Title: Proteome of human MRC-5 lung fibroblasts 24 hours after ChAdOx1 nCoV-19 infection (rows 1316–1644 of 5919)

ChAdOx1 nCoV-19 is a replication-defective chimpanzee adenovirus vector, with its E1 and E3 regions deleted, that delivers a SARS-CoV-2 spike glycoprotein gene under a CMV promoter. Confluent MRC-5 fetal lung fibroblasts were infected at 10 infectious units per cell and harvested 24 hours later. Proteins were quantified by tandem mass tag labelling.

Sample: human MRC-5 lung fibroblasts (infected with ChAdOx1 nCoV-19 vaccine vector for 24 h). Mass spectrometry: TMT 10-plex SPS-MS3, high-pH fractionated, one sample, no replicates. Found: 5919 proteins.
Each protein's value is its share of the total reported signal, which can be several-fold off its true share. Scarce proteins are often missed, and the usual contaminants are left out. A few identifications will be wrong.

PRDX4, Peroxiredoxin-4	190 ppm
ACAD9, Complex I assembly factor ACAD9, mitochondrial	190 ppm
PPP2R2A, Serine/threonine-protein phosphatase 2A 55 kDa regulatory subunit B alpha isoform	190 ppm
PRDX3, Thioredoxin-dependent peroxide reductase, mitochondrial	190 ppm
PGLS, 6-phosphogluconolactonase	190 ppm
GOLGA5, Golgin subfamily A member 5	190 ppm
RAB8A, Ras-related protein Rab-8A	190 ppm
GPS1, COP9 signalosome complex subunit 1	190 ppm
SRSF4, Serine/arginine-rich splicing factor 4	190 ppm
TAF15, TATA-binding protein-associated factor 2N	190 ppm
MARK3, MAP/microtubule affinity-regulating kinase 3	190 ppm
BAG2, BAG family molecular chaperone regulator 2	190 ppm
RALY, RNA-binding protein Raly	190 ppm
PFDN5, Prefoldin subunit 5	190 ppm
YME1L1, ATP-dependent zinc metalloprotease YME1L1	190 ppm
DDX42, ATP-dependent RNA helicase DDX42	190 ppm
SART1, U4/U6.U5 tri-snRNP-associated protein 1	190 ppm
SPECC1, Cytospin-B	190 ppm
STAU2, Double-stranded RNA-binding protein Staufen homolog 2	190 ppm
UBQLN1, Ubiquilin-1	190 ppm
TSG101, Tumor susceptibility gene 101 protein	190 ppm
COL4A2, Collagen alpha-2(IV) chain	190 ppm
SRSF9, Serine/arginine-rich splicing factor 9	190 ppm
PSME4, Proteasome activator complex subunit 4	190 ppm
SLC25A1, Tricarboxylate transport protein, mitochondrial	190 ppm
ZNF638, Zinc finger protein 638	190 ppm
ZC3HAV1, Zinc finger CCCH-type antiviral protein 1	190 ppm
TM9SF4, Transmembrane 9 superfamily member 4	190 ppm
SLC3A2, Amino acid transporter heavy chain SLC3A2	190 ppm
CDH6, Cadherin-6	190 ppm
HGF, Hepatocyte growth factor	190 ppm
NUDT9, ADP-ribose pyrophosphatase, mitochondrial	190 ppm
ERLIN1, Erlin-1	190 ppm
MGAT5, Alpha-1,6-mannosylglycoprotein 6-beta-N-acetylglucosaminyltransferase A	190 ppm
VPS16, Vacuolar protein sorting-associated protein 16 homolog	190 ppm
SEC24A, Protein transport protein Sec24A	190 ppm
TSC2, Tuberin	190 ppm
GNB1, Guanine nucleotide-binding protein G(I)/G(S)/G(T) subunit beta-1	190 ppm
MCM2, DNA replication licensing factor MCM2	190 ppm
MOGS, Mannosyl-oligosaccharide glucosidase	190 ppm
HNRNPDL, Heterogeneous nuclear ribonucleoprotein D-like	190 ppm
NAXE, NAD(P)H-hydrate epimerase	190 ppm
VAC14, Protein VAC14 homolog	190 ppm
ACAA1, 3-ketoacyl-CoA thiolase, peroxisomal	190 ppm
NACA, Nascent polypeptide-associated complex subunit alpha, muscle-specific form	190 ppm
PPP5C, Serine/threonine-protein phosphatase 5	190 ppm
RPL35, Large ribosomal subunit protein uL29	190 ppm
RAB10, Ras-related protein Rab-10	190 ppm
TCERG1, Transcription elongation regulator 1	190 ppm
ZZEF1, Zinc finger ZZ-type and EF-hand domain-containing protein 1	190 ppm
LRSAM1, E3 ubiquitin-protein ligase LRSAM1	190 ppm
CARM1, Histone-arginine methyltransferase CARM1	190 ppm
ZW10, Centromere/kinetochore protein zw10 homolog	190 ppm
FKBP8, Peptidyl-prolyl cis-trans isomerase FKBP8	190 ppm
CAPZA2, F-actin-capping protein subunit alpha-2	190 ppm
BCL2L13, Bcl-2-like protein 13	190 ppm
UBASH3B, Ubiquitin-associated and SH3 domain-containing protein B	190 ppm
MRE11, Double-strand break repair protein MRE11	190 ppm
ADSL, Adenylosuccinate lyase	190 ppm
GRHPR, Glyoxylate reductase/hydroxypyruvate reductase	190 ppm
LTBP2, Latent-transforming growth factor beta-binding protein 2	190 ppm
PRKAG1, 5'-AMP-activated protein kinase subunit gamma-1	190 ppm
SMU1, WD40 repeat-containing protein SMU1	190 ppm
AKAP13, A-kinase anchor protein 13	190 ppm
GNL3, Guanine nucleotide-binding protein-like 3	180 ppm
SEC24B, Protein transport protein Sec24B	180 ppm
RPS20, Small ribosomal subunit protein uS10	180 ppm
INA, Alpha-internexin	180 ppm
CFL2, Cofilin-2	180 ppm
NOTCH2, Neurogenic locus notch homolog protein 2	180 ppm
PBXIP1, Pre-B-cell leukemia transcription factor-interacting protein 1	180 ppm
TMOD2, Tropomodulin-2	180 ppm
TUBB3, Tubulin beta-3 chain	180 ppm
SH3BGRL, Adapter SH3BGRL	180 ppm
AK2, Adenylate kinase 2, mitochondrial	180 ppm
HEBP1, Heme-binding protein 1	180 ppm
VPS50, Syndetin	180 ppm
TOMM34, Mitochondrial import receptor subunit TOM34	180 ppm
PPP3CA, Protein phosphatase 3 catalytic subunit alpha	180 ppm
APLP2, Amyloid beta precursor like protein 2	180 ppm
CCDC124, Coiled-coil domain-containing protein 124	180 ppm
FNDC3A, Fibronectin type-III domain-containing protein 3A	180 ppm
DHRS7, Dehydrogenase/reductase SDR family member 7	180 ppm
NUP133, Nuclear pore complex protein Nup133	180 ppm
AFAP1, Actin filament-associated protein 1	180 ppm
STRN4, Striatin-4	180 ppm
TBC1D2, TBC1 domain family member 2A	180 ppm
GNL1, Guanine nucleotide-binding protein-like 1	180 ppm
BUB3, Mitotic checkpoint protein BUB3	180 ppm
CAMSAP2, Calmodulin-regulated spectrin-associated protein 2	180 ppm
NFKB2, Nuclear factor NF-kappa-B p100 subunit	180 ppm
SSR4, Translocon-associated protein subunit delta	180 ppm
PRPF31, U4/U6 small nuclear ribonucleoprotein Prp31	180 ppm
WASF2, Actin-binding protein WASF2	180 ppm
MAP4K4, Mitogen-activated protein kinase kinase kinase kinase 4	180 ppm
MAP2K3, Dual specificity mitogen-activated protein kinase kinase 3	180 ppm
ADRM1, Proteasomal ubiquitin receptor ADRM1	180 ppm
CSK, Tyrosine-protein kinase CSK	180 ppm
SNRPA1, U2 small nuclear ribonucleoprotein A'	180 ppm
SLC16A3, Monocarboxylate transporter 4	180 ppm
CSTB, Cystatin-B	180 ppm
BCAT1, Branched-chain-amino-acid aminotransferase, cytosolic	180 ppm
CAMK1, Calcium/calmodulin-dependent protein kinase type 1	180 ppm
PURB, Transcriptional regulator protein Pur-beta	180 ppm
RPL36, Large ribosomal subunit protein eL36	180 ppm
SLC44A2, Choline transporter-like protein 2	180 ppm
AIP, AH receptor-interacting protein	180 ppm
IST1, IST1 homolog	180 ppm
AAK1, AP2-associated protein kinase 1	180 ppm
BANF1, Barrier-to-autointegration factor	180 ppm
ETFB, Electron transfer flavoprotein subunit beta	180 ppm
ATP1B3, Sodium/potassium-transporting ATPase subunit beta-3	180 ppm
AHSA1, Activator of 90 kDa heat shock protein ATPase homolog 1	180 ppm
MPDZ, Multiple PDZ domain protein	180 ppm
SNX3, Sorting nexin-3	180 ppm
TOM1L2, TOM1-like protein 2	180 ppm
CPOX, Oxygen-dependent coproporphyrinogen-III oxidase, mitochondrial	180 ppm
EHD4, EH domain-containing protein 4	180 ppm
MINK1, Misshapen-like kinase 1	180 ppm
HDGFL2, Hepatoma-derived growth factor-related protein 2	180 ppm
MRPS27, Small ribosomal subunit protein mS27	180 ppm
NR3C1, Glucocorticoid receptor	180 ppm
ACSL1, Long-chain-fatty-acid--CoA ligase 1	180 ppm
SPATS2, Spermatogenesis-associated serine-rich protein 2	180 ppm
UQCRB, Cytochrome b-c1 complex subunit 7	180 ppm
IDI1, Isopentenyl-diphosphate Delta-isomerase 1	180 ppm
UBE3A, Ubiquitin-protein ligase E3A	180 ppm
VPS33A, Vacuolar protein sorting-associated protein 33A	180 ppm
TMED9, Transmembrane emp24 domain-containing protein 9	180 ppm
HYPK, Huntingtin-interacting protein K	180 ppm
OS9, Protein OS-9	180 ppm
NUDT21, Cleavage and polyadenylation specificity factor subunit 5	180 ppm
DYNLL1, Dynein light chain 1, cytoplasmic	180 ppm
GOPC, Golgi-associated PDZ and coiled-coil motif-containing protein	180 ppm
NHERF2, Na(+)/H(+) exchange regulatory cofactor NHE-RF2	180 ppm
BAZ1B, Tyrosine-protein kinase BAZ1B	180 ppm
TRAPPC3, Trafficking protein particle complex subunit 3	180 ppm
VDAC3, Non-selective voltage-gated ion channel VDAC3	180 ppm
MCM6, DNA replication licensing factor MCM6	170 ppm
CLCC1, Chloride channel CLIC-like protein 1	170 ppm
SRSF11, Serine/arginine-rich splicing factor 11	170 ppm
RNMT, mRNA cap guanine-N(7) methyltransferase	170 ppm
UQCRC1, Cytochrome b-c1 complex subunit 1, mitochondrial	170 ppm
TBC1D23, TBC1 domain family member 23	170 ppm
SHC1, SHC-transforming protein 1	170 ppm
PI4KA, Phosphatidylinositol 4-kinase alpha	170 ppm
COG6, Conserved oligomeric Golgi complex subunit 6	170 ppm
RHEB, GTP-binding protein Rheb	170 ppm
TCEA1, Transcription elongation factor A protein 1	170 ppm
PEX19, Peroxisomal biogenesis factor 19	170 ppm
ARPC4, Actin-related protein 2/3 complex subunit 4	170 ppm
BPNT2, Golgi-resident adenosine 3',5'-bisphosphate 3'-phosphatase	170 ppm
LAMA4, Laminin subunit alpha-4	170 ppm
PIK3C2A, Phosphatidylinositol 4-phosphate 3-kinase C2 domain-containing subunit alpha	170 ppm
BLVRB, Flavin reductase (NADPH)	170 ppm
GOLIM4, Golgi integral membrane protein 4	170 ppm
SEC61B, Protein transport protein Sec61 subunit beta	170 ppm
RBM26, RNA-binding protein 26	170 ppm
EHBP1L1, EH domain-binding protein 1-like protein 1	170 ppm
CNPY2, Protein canopy homolog 2	170 ppm
FBLIM1, Filamin-binding LIM protein 1	170 ppm
RNF40, E3 ubiquitin-protein ligase BRE1B	170 ppm
PSMD9, 26S proteasome non-ATPase regulatory subunit 9	170 ppm
MXRA8, Matrix remodeling-associated protein 8	170 ppm
CASP1, Caspase-1	170 ppm
ARHGEF28, Rho guanine nucleotide exchange factor 28	170 ppm
UBE2L3, Ubiquitin-conjugating enzyme E2 L3	170 ppm
CHMP5, Charged multivesicular body protein 5	170 ppm
EPHX1, Epoxide hydrolase 1	170 ppm
CIAPIN1, Anamorsin	170 ppm
DCTN4, Dynactin subunit 4	170 ppm
TRNT1, CCA tRNA nucleotidyltransferase 1, mitochondrial	170 ppm
GMPPA, Mannose-1-phosphate guanylyltransferase regulatory subunit alpha	170 ppm
ITSN2, Intersectin-2	170 ppm
ATP6V0A1, V-type proton ATPase 116 kDa subunit a 1	170 ppm
SLC4A7, Sodium bicarbonate cotransporter 3	170 ppm
CRYZ, Quinone oxidoreductase	170 ppm
RPS14, Small ribosomal subunit protein uS11	170 ppm
FDPS, Farnesyl pyrophosphate synthase	170 ppm
ABLIM3, Actin-binding LIM protein 3	170 ppm
PDGFRA, Platelet-derived growth factor receptor alpha	170 ppm
GRIPAP1, GRIP1-associated protein 1	170 ppm
SUCLG1, Succinate--CoA ligase [ADP/GDP-forming] subunit alpha, mitochondrial	170 ppm
GPX8, Probable glutathione peroxidase 8	170 ppm
KIF13B, Kinesin-like protein KIF13B	170 ppm
EML2, Echinoderm microtubule-associated protein-like 2	170 ppm
BRIX1, Ribosome biogenesis protein BRX1 homolog	170 ppm
MICALL1, MICAL-like protein 1	170 ppm
RCN2, Reticulocalbin-2	170 ppm
ARFGAP2, ADP-ribosylation factor GTPase-activating protein 2	170 ppm
FAM3C, Protein FAM3C	170 ppm
PTGS1, Prostaglandin G/H synthase 1	170 ppm
GSK3B, Glycogen synthase kinase-3 beta	170 ppm
LIMD1, LIM domain-containing protein 1	170 ppm
PDGFRB, Platelet-derived growth factor receptor beta	170 ppm
SLC25A12, Electrogenic aspartate/glutamate antiporter SLC25A12, mitochondrial	170 ppm
HAGH, Hydroxyacylglutathione hydrolase, mitochondrial	170 ppm
TSR1, Pre-rRNA-processing protein TSR1 homolog	170 ppm
GBA1, Lysosomal acid glucosylceramidase	170 ppm
MINPP1, Multiple inositol polyphosphate phosphatase 1	170 ppm
NT5DC2, 5'-nucleotidase domain-containing protein 2	170 ppm
HSBP1, Heat shock factor-binding protein 1	170 ppm
GNG12, Guanine nucleotide-binding protein G(I)/G(S)/G(O) subunit gamma-12	170 ppm
MTMR6, Phosphatidylinositol-3,5-bisphosphate 3-phosphatase MTMR6	170 ppm
KIF2A, Kinesin-like protein KIF2A	170 ppm
AGK, Acylglycerol kinase, mitochondrial	170 ppm
FKBP14, Peptidyl-prolyl cis-trans isomerase FKBP14	170 ppm
RANBP3, Ran-binding protein 3	170 ppm
SAFB, Scaffold attachment factor B1	170 ppm
ANPEP, Aminopeptidase N	170 ppm
MXRA5, Matrix-remodeling-associated protein 5	170 ppm
RPS11, Small ribosomal subunit protein uS17	170 ppm
LARP4B, La-related protein 4B	170 ppm
ELP1, Elongator complex protein 1	170 ppm
SMC4, Structural maintenance of chromosomes protein 4	170 ppm
KPNA4, Importin subunit alpha-3	170 ppm
MRPL45, Large ribosomal subunit protein mL45	170 ppm
NEO1, Neogenin	170 ppm
COX5B, Cytochrome c oxidase subunit 5B, mitochondrial	170 ppm
TBC1D10B, TBC1 domain family member 10B	170 ppm
FAM114A2, Protein FAM114A2	170 ppm
FAHD2A, Oxaloacetate tautomerase FAHD2A, mitochondrial	170 ppm
SAMM50, Sorting and assembly machinery component 50 homolog	170 ppm
PTPN12, Tyrosine-protein phosphatase non-receptor type 12	170 ppm
MTA1, Metastasis-associated protein MTA1	170 ppm
STOML2, Stomatin-like protein 2, mitochondrial	160 ppm
WLS, Protein wntless homolog	160 ppm
PIK3R4, Phosphoinositide 3-kinase regulatory subunit 4	160 ppm
EXOG, Nuclease EXOG, mitochondrial	160 ppm
TRIM5, Tripartite motif-containing protein 5	160 ppm
UBXN4, UBX domain-containing protein 4	160 ppm
LOXL2, Lysyl oxidase homolog 2	160 ppm
ADI1, Acireductone dioxygenase	160 ppm
FEN1, Flap endonuclease 1	160 ppm
PTGES3, Prostaglandin E synthase 3	160 ppm
IGBP1, Immunoglobulin-binding protein 1	160 ppm
PPP2R5E, Serine/threonine-protein phosphatase 2A 56 kDa regulatory subunit epsilon isoform	160 ppm
TMTC3, Protein O-mannosyl-transferase TMTC3	160 ppm
AHCTF1, Protein ELYS	160 ppm
TMEM43, Transmembrane protein 43	160 ppm
TBC1D13, TBC1 domain family member 13	160 ppm
QSOX1, Sulfhydryl oxidase 1	160 ppm
HEATR1, HEAT repeat-containing protein 1	160 ppm
CCDC80, Coiled-coil domain-containing protein 80	160 ppm
PCK2, Phosphoenolpyruvate carboxykinase [GTP], mitochondrial	160 ppm
DCTN3, Dynactin subunit 3	160 ppm
NIFK, MKI67 FHA domain-interacting nucleolar phosphoprotein	160 ppm
METAP2, Methionine aminopeptidase 2	160 ppm
SEH1L, Nucleoporin SEH1	160 ppm
AAAS, Aladin	160 ppm
PCYT2, Ethanolamine-phosphate cytidylyltransferase	160 ppm
FKBP1A, Peptidyl-prolyl cis-trans isomerase FKBP1A	160 ppm
PPP1R21, Protein phosphatase 1 regulatory subunit 21	160 ppm
SCYL1, N-terminal kinase-like protein	160 ppm
UTP14A, U3 small nucleolar RNA-associated protein 14 homolog A	160 ppm
PMPCA, Mitochondrial-processing peptidase subunit alpha	160 ppm
MESD, LRP chaperone MESD	160 ppm
TUBA4A, Tubulin alpha-4A chain	160 ppm
RNF214, RING finger protein 214	160 ppm
TMOD1, Tropomodulin-1	160 ppm
TTC1, Tetratricopeptide repeat protein 1	160 ppm
TANC1, Protein TANC1	160 ppm
RABGGTA, Geranylgeranyl transferase type-2 subunit alpha	160 ppm
APOL2, Apolipoprotein L2	160 ppm
SF3A3, Splicing factor 3A subunit 3	160 ppm
PSPC1, Paraspeckle component 1	160 ppm
UFD1, Ubiquitin recognition factor in ER-associated degradation protein 1	160 ppm
CDH11, Cadherin-11	160 ppm
SARM1, NAD(+) hydrolase SARM1	160 ppm
PFDN6, Prefoldin subunit 6	160 ppm
ALDH1B1, Aldehyde dehydrogenase X, mitochondrial	160 ppm
QDPR, Dihydropteridine reductase	160 ppm
ATL1, Atlastin-1	160 ppm
STK39, STE20/SPS1-related proline-alanine-rich protein kinase	160 ppm
STAM, Signal transducing adapter molecule 1	160 ppm
CHMP2A, Charged multivesicular body protein 2a	160 ppm
ELMO2, Engulfment and cell motility protein 2	160 ppm
ARHGAP12, Rho GTPase-activating protein 12	160 ppm
RPL38, Large ribosomal subunit protein eL38	160 ppm
PPP1R12C, Protein phosphatase 1 regulatory subunit 12C	160 ppm
FAM91A1, Protein FAM91A1	160 ppm
MTCL1, Microtubule cross-linking factor 1	160 ppm
CYRIB, CYFIP-related Rac1 interactor B	160 ppm
SMARCA5, SWI/SNF-related matrix-associated actin-dependent regulator of chromatin subfamily A member 5	160 ppm
NCBP1, Nuclear cap-binding protein subunit 1	160 ppm
GIT2, ARF GTPase-activating protein GIT2	160 ppm
TOMM40, Mitochondrial import receptor subunit TOM40 homolog	160 ppm
FAM50A, Protein FAM50A	160 ppm
LMCD1, LIM and cysteine-rich domains protein 1	160 ppm
FTSJ3, pre-rRNA 2'-O-ribose RNA methyltransferase FTSJ3	160 ppm
THOC2, THO complex subunit 2	160 ppm
SON, Protein SON	160 ppm
MMP14, Matrix metalloproteinase-14	160 ppm
PTCD3, Small ribosomal subunit protein mS39	160 ppm
CC2D1B, Coiled-coil and C2 domain-containing protein 1B	160 ppm
ARSB, Arylsulfatase B	160 ppm
GNE, Bifunctional UDP-N-acetylglucosamine 2-epimerase/N-acetylmannosamine kinase	160 ppm
CRIM1, Cysteine-rich motor neuron 1 protein	160 ppm
THSD4, Thrombospondin type-1 domain-containing protein 4	160 ppm
PMPCB, Mitochondrial-processing peptidase subunit beta	160 ppm
YBX3, Y-box-binding protein 3	160 ppm
PAIP1, Polyadenylate-binding protein-interacting protein 1	160 ppm
P3H3, Prolyl 3-hydroxylase 3	160 ppm
GLA, Alpha-galactosidase A	160 ppm
PDPK1, 3-phosphoinositide-dependent protein kinase 1	160 ppm
LYPLA2, Acyl-protein thioesterase 2	160 ppm
PC, Pyruvate carboxylase, mitochondrial	160 ppm
IK, Protein Red	160 ppm
ITGA6, Integrin alpha-6	160 ppm
MAP4K5, Mitogen-activated protein kinase kinase kinase kinase 5	160 ppm
DRG2, Developmentally-regulated GTP-binding protein 2	160 ppm
ATP6V1H, V-type proton ATPase subunit H	160 ppm
ASL, Argininosuccinate lyase	160 ppm
NPC1, NPC intracellular cholesterol transporter 1	160 ppm
RASA3, Ras GTPase-activating protein 3	160 ppm
SNRPN, Small nuclear ribonucleoprotein-associated protein N	160 ppm
PELO, Protein pelota homolog	160 ppm
FHIP2A, FHF complex subunit HOOK interacting protein 2A	160 ppm
TMF1, TATA element modulatory factor	160 ppm
NXN, Nucleoredoxin	160 ppm
RAB11FIP1, Rab11 family-interacting protein 1	160 ppm
GTF2F1, General transcription factor IIF subunit 1	160 ppm
SNX17, Sorting nexin-17	160 ppm
BOD1L1, Biorientation of chromosomes in cell division protein 1-like 1	160 ppm
WDFY1, WD repeat and FYVE domain-containing protein 1	160 ppm
USP4, Ubiquitin carboxyl-terminal hydrolase 4	160 ppm
C1orf198, Uncharacterized protein C1orf198	160 ppm
CBR3, Carbonyl reductase [NADPH] 3	160 ppm
KRT18, Keratin, type I cytoskeletal 18	150 ppm